== hcxB – Hydroxycarboxylate dehydrogenase B in Escherichia coli [P30178] ==

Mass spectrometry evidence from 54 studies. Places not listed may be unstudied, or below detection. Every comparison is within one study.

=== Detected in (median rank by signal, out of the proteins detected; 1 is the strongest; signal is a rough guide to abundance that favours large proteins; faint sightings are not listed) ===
* cultured cells [#720 of 1800 (45 studies, middle half 540 to 950)]
* cultured cells (Escherichia coli with Piromyces finnis) [#720 of 1600 (1 study)]
* biofilm [#1200 of 2100 (2 studies)]
* cultured cells (Escherichia coli with Escherichia phage hildybeyeler) [#1400 of 2400 (1 study)]
* cultured cells (Escherichia coli with Escherichia virus T7) [#1800 of 2700 (1 study)]

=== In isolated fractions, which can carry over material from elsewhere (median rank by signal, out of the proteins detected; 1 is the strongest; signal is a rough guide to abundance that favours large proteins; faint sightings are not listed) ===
* cultured cells, soluble fraction [#200 of 2100 (1 study)]
* culture medium (Escherichia phage lambda with Escherichia coli) [#260 of 1500 (1 study)]

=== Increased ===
* aerobic vs anaerobic growth, wild type — Escherichia coli K-12 MG1655 cells grown in MOPS glucose minimal medium — 7× (n=3)
* hfq deletion vs wild type — Escherichia coli K-12 MG1655 cells grown in Gutnick minimal medium and nitrogen-starved for 24 h — 2.2× (n=3)
* 5x rnpA49 amplification vs rnpA49 parent, both at 30 C — Escherichia coli K-12 MG1655 cultures — 1.4× (n=2)
* 5x rnpA49 amplification vs rnpA49 parent, both at 40 C — Escherichia coli K-12 MG1655 cultures — 1.8× (n=2)
* Resc4 expression vs natural metC expression — soluble fraction of E. coli delta metC cells grown in minimal medium to stationary phase — 1.8× (n=3)

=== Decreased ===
* editing-deficient IleRS vs wild-type IleRS, both with clpB deletion and norvaline added — Escherichia coli K-12 cells — 2.1× (n=4)
* periplasmic hGH production (DsbA signal peptide) vs empty vector — Escherichia coli W3110 Δrha cells carrying a rhamnose-inducible expression vector, grown in LB — 2.5× (n=3)
* 45 min outgrowth vs stationary phase (0 min) — Escherichia coli K-12 cells growing in LB — 5.6× (n=2)
* 90 min outgrowth vs stationary phase (0 min) — Escherichia coli K-12 cells growing in LB — 40× (n=2)
* sdsR deletion vs wild type — Escherichia coli K-12 MG1655 cells grown in Gutnick minimal medium and nitrogen-starved for 24 h — 1.6× (n=3)
* nitroxoline-resistant mutant M10 vs wild type — Escherichia coli ATCC 25922 grown to early stationary phase in Mueller-Hinton broth — 3.5× (n=4)
* tusA deletion vs wild type — Escherichia coli BW25113 cells grown anaerobically in LB with nitrate — 1.8× (n=3)
* corramycin (0.125x MIC) vs DMSO — Escherichia coli ATCC 25922 cells grown in LB to early stationary phase — 4.8× (n=4)
* glucose plus casamino acids vs glucose only, wild type — Escherichia coli BW25113 cells grown in M9 minimal medium — 5.3× (n=3)
* glucose plus casamino acids vs glucose only, argR deletion — Escherichia coli BW25113 cells grown in M9 minimal medium — 6.1× (n=3)
* glucose plus casamino acids vs glucose only, strain LY177 — Escherichia coli cells grown in M9 minimal medium — 4.9× (n=3)

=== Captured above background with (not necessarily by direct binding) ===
* bglG mRNA pull-down vs 6xbs no-mRNA control — anti-GFP MS2-GFP pull-downs of MS2-site-tagged RNAs from E. coli minicells — 3.2× (n=3)